## Proteome of human CRL-1620 brain cancer cells in Plasmax versus EMEM

CRL-1620 brain cancer cells were grown either in Plasmax, a medium formulated to match the nutrient and metabolite concentrations of human plasma, or in EMEM, a commercial minimal medium. Whole-cell proteomes were compared by label-free LC-MS/MS.

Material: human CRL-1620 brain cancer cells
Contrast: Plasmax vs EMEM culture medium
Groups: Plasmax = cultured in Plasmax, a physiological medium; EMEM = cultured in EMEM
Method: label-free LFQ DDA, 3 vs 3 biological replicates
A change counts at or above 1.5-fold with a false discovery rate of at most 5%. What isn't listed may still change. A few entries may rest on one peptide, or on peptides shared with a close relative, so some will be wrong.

Of 2102 proteins tested, 80 were higher and 80 lower in “Plasmax” than in “EMEM”.

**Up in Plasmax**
ISG15 [P05161]: 7.9-fold, 3/3 agree, q=0.02; AKR1B1 [P15121]: 7.7-fold, 3/3 agree, q=0.0001; HIST1H1C: 4.9-fold, 3/3 agree, q=0.0008; TMSB10 [P63313]: 4.2-fold, 3/3 agree, q=0.0008; FABP3 [P05413]: 4-fold, 3/3 agree, q=0.0008; PTMS [P20962]: 3.9-fold, 3/3 agree, q=0.001; HMGCS1 [Q01581]: 3.4-fold, 3/3 agree, q=0.006; TUBA4A [P68366]: 3.2-fold, 3/3 agree, q=0.006; FSCN1 [Q16658]: 3-fold, 3/3 agree, q=0.01; HIST1H1E: 2.9-fold, 3/3 agree, q=0.01; STAT1 [P42224]: 2.6-fold, 3/3 agree, q=0.007; NUCKS1 [Q9H1E3]: 2.5-fold, 3/3 agree, q=0.01; FDPS [P14324]: 2.5-fold, 3/3 agree, q=0.02.
ACAT2 [Q9BWD1]: 2.5-fold, 3/3 agree, q=0.01; HN1: 2.4-fold, 3/3 agree, q=0.006; ME1 [P48163]: 2.4-fold, 3/3 agree, q=0.04; PTMA [P06454]: 2.3-fold, 3/3 agree, q=0.007; IDI1 [Q13907]: 2.2-fold, 3/3 agree, q=0.005; NES [P48681]: 2.2-fold, 3/3 agree, q=0.02; COL8A1 [P27658]: 2.1-fold, 3/3 agree, q=0.01; SOD2 [P04179]: 2.1-fold, 3/3 agree, q=0.006; FAU [P62861]: 2.1-fold, 3/3 agree, q=0.03; LGALS3BP [Q08380]: 2.1-fold, 3/3 agree, q=0.006; TAGLN [Q01995]: 2.1-fold, 3/3 agree, q=0.02; TKT [P29401]: 2-fold, 3/3 agree, q=0.03; SPIRE2 [Q8WWL2]: 1.9-fold, 3/3 agree, q=0.02.
PPIL3 [Q9H2H8]: 1.9-fold, 3/3 agree, q=0.02; IDH1 [O75874]: 1.8-fold, 3/3 agree, q=0.007; SH3KBP1 [Q96B97]: 1.8-fold, 3/3 agree, q=0.03; ALAD [P13716]: 1.8-fold, 3/3 agree, q=0.02; VIM [P08670]: 1.7-fold, 3/3 agree, q=0.02; LDLR [P01130]: 1.7-fold, 3/3 agree, q=0.02; FASN [P49327]: 1.6-fold, 3/3 agree, q=0.03; GORASP2 [Q9H8Y8]: 1.6-fold, 3/3 agree, q=0.03; GSN [P06396]: 1.6-fold, 3/3 agree, q=0.03; LONP1 [P36776]: 1.6-fold, 3/3 agree, q=0.03; PML [P29590]: 1.6-fold, 3/3 agree, q=0.05; EPHX1 [P07099]: 1.6-fold, 3/3 agree, q=0.03; GLRX [P35754]: 1.6-fold, 3/3 agree, q=0.02.
CSRP1 [P21291]: 1.6-fold, 3/3 agree, q=0.02; PRDX4 [Q13162]: 1.6-fold, 3/3 agree, q=0.02; GLS [O94925]: 1.6-fold, 3/3 agree, q=0.03; GLOD4 [Q9HC38]: 1.5-fold, 3/3 agree, q=0.05.

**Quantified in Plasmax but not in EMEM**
SRSF6 [Q13247]: 3/3 replicates; ACYP1 [P07311]: 3/3 replicates; EIF4A2 [Q14240]: 3/3 replicates; ACAA2 [P42765]: 3/3 replicates; UBE2M [P61081]: 3/3 replicates; CAPZA2 [P47755]: 3/3 replicates; PIN1 [Q13526]: 3/3 replicates; SCAF4 [O95104]: 3/3 replicates; MVD [P53602]: 3/3 replicates; PRRC1 [Q96M27]: 3/3 replicates; COA6 [Q5JTJ3]: 3/3 replicates; HSD17B11 [Q8NBQ5]: 3/3 replicates; ATG3 [Q9NT62]: 3/3 replicates; SMC3 [Q9UQE7]: 3/3 replicates; IGFBP7 [Q16270]: 3/3 replicates.
DNMBP [Q6XZF7]: 3/3 replicates; HEXIM1 [O94992]: 3/3 replicates; DTX3L [Q8TDB6]: 3/3 replicates; LEMD2 [Q8NC56]: 3/3 replicates; TRIAP1 [O43715]: 3/3 replicates; UBR7 [Q8N806]: 3/3 replicates; MAPRE2 [Q15555]: 3/3 replicates; FAM136A [Q96C01]: 3/3 replicates; DDX58: 3/3 replicates; WDR44 [Q5JSH3]: 3/3 replicates; CDC16 [Q13042]: 3/3 replicates; GOLGB1 [Q14789]: 3/3 replicates; OGT [O15294]: 3/3 replicates; EXOSC8 [Q96B26]: 3/3 replicates; NDC1 [Q9BTX1]: 3/3 replicates.
UBR2 [Q8IWV8]: 3/3 replicates; RAPH1 [Q70E73]: 3/3 replicates; SLC16A1 [P53985]: 3/3 replicates; NR2C2AP [Q86WQ0]: 3/3 replicates; PRPF4B: 3/3 replicates; OXSM [Q9NWU1]: 3/3 replicates; BRI3BP [Q8WY22]: 3/3 replicates.

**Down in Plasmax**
CLCC1 [Q96S66]: 43-fold, 2/2 agree, q=0.0008; STMN2 [Q93045]: 7.1-fold, 3/3 agree, q=0.001; CBS [P35520]: 3.1-fold, 2/2 agree, q=0.01; BCLAF1 [Q9NYF8]: 2.9-fold, 2/2 agree, q=0.02; STOM [P27105]: 2.9-fold, 3/3 agree, q=0.005; SLC7A5 [Q01650]: 2.7-fold, 3/3 agree, q=0.006; HEXA [P06865]: 2.6-fold, 3/3 agree, q=0.007; PIP4K2A [P48426]: 2.4-fold, 2/2 agree, q=0.01; SLC3A2 [P08195]: 2.3-fold, 3/3 agree, q=0.006; AKAP12 [Q02952]: 2.1-fold, 3/3 agree, q=0.003; INF2 [Q27J81]: 2-fold, 3/3 agree, q=0.01; SCFD1 [Q8WVM8]: 2-fold, 3/3 agree, q=0.05; DDR2 [Q16832]: 2-fold, 3/3 agree, q=0.02; ENG [P17813]: 2-fold, 3/3 agree, q=0.02; ASNS [P08243]: 2-fold, 3/3 agree, q=0.01; NNMT [P40261]: 1.9-fold, 3/3 agree, q=0.02; CD151 [P48509]: 1.9-fold, 3/3 agree, q=0.04; STK39 [Q9UEW8]: 1.9-fold, 3/3 agree, q=0.02; CPA4 [Q9UI42]: 1.9-fold, 3/3 agree, q=0.03; DEK [P35659]: 1.8-fold, 3/3 agree, q=0.01; DPP7 [Q9UHL4]: 1.8-fold, 3/3 agree, q=0.04.
COASY [Q13057]: 1.8-fold, 3/3 agree, q=0.02; ANXA11 [P50995]: 1.8-fold, 3/3 agree, q=0.03; FSTL1 [Q12841]: 1.8-fold, 3/3 agree, q=0.02; U2AF2 [P26368]: 1.8-fold, 3/3 agree, q=0.01; NEIL1 [Q96FI4]: 1.8-fold, 3/3 agree, q=0.04; ATXN10 [Q9UBB4]: 1.8-fold, 3/3 agree, q=0.04; AHNAK [Q09666]: 1.8-fold, 3/3 agree, q=0.01; CORO1C [Q9ULV4]: 1.8-fold, 3/3 agree, q=0.02; KRT18 [P05783]: 1.7-fold, 3/3 agree, q=0.04; TNFRSF10B [O14763]: 1.7-fold, 3/3 agree, q=0.01; PPP1CB [P62140]: 1.6-fold, 3/3 agree, q=0.03; ATIC [P31939]: 1.6-fold, 3/3 agree, q=0.05; LDHA [P00338]: 1.6-fold, 3/3 agree, q=0.04; YWHAH [Q04917]: 1.6-fold, 3/3 agree, q=0.02; S100A10 [P60903]: 1.5-fold, 3/3 agree, q=0.02; SQSTM1 [Q13501]: 1.5-fold, 3/3 agree, q=0.04; MYOF [Q9NZM1]: 1.5-fold, 3/3 agree, q=0.05.

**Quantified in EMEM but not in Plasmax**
MSTO1 [Q9BUK6]: 3/3 replicates; EFHD2 [Q96C19]: 3/3 replicates; BICD2 [Q8TD16]: 3/3 replicates; NEK10 [Q6ZWH5]: 3/3 replicates; NUMB [P49757]: 3/3 replicates; PTPN1 [P18031]: 3/3 replicates; GNAI3 [P08754]: 3/3 replicates; FKBP8 [Q14318]: 3/3 replicates.
UBXN4 [Q92575]: 3/3 replicates; VPS28 [Q9UK41]: 3/3 replicates; ADD2 [P35612]: 3/3 replicates; WFS1 [O76024]: 3/3 replicates; RAB5A [P20339]: 3/3 replicates; ADA [P00813]: 3/3 replicates; NTMT1 [Q9BV86]: 3/3 replicates; SH3GLB1 [Q9Y371]: 3/3 replicates.
RAB8A [P61006]: 3/3 replicates; JAGN1 [Q8N5M9]: 3/3 replicates; M6PR [P20645]: 3/3 replicates; VPS4A [Q9UN37]: 3/3 replicates; BCAM [P50895]: 3/3 replicates; SDF2 [Q99470]: 3/3 replicates; DNAAF5 [Q86Y56]: 3/3 replicates; TTYH3 [Q9C0H2]: 3/3 replicates.
LARP4B [Q92615]: 3/3 replicates; FUCA2 [Q9BTY2]: 3/3 replicates; NOSIP [Q9Y314]: 3/3 replicates; ARMC9 [Q7Z3E5]: 3/3 replicates; SDCBP [O00560]: 3/3 replicates; TCF25 [Q9BQ70]: 3/3 replicates; MRPL10 [Q7Z7H8]: 3/3 replicates; WDR36 [Q8NI36]: 3/3 replicates.
GATSL2: 3/3 replicates; NELFA [Q9H3P2]: 3/3 replicates; ABHD12 [Q8N2K0]: 3/3 replicates; DLGAP4 [Q9Y2H0]: 3/3 replicates; EXOC4 [Q96A65]: 3/3 replicates; KIFAP3 [Q92845]: 3/3 replicates; EPB41L5 [Q9HCM4]: 3/3 replicates; SLC38A2 [Q96QD8]: 3/3 replicates.
DNAJC17 [Q9NVM6]: 3/3 replicates; PANX1 [Q96RD7]: 3/3 replicates.

Cells in Plasmax show more of the interferon-stimulated proteins ISG15 and STAT1. They also have more mevalonate-pathway enzymes (HMGCS1, FDPS, ACAT2, IDI1), and diphosphomevalonate decarboxylase was detected only in Plasmax. The amino-acid stress markers ASNS and the SLC7A5 and SLC3A2 transporter subunits are lower in Plasmax.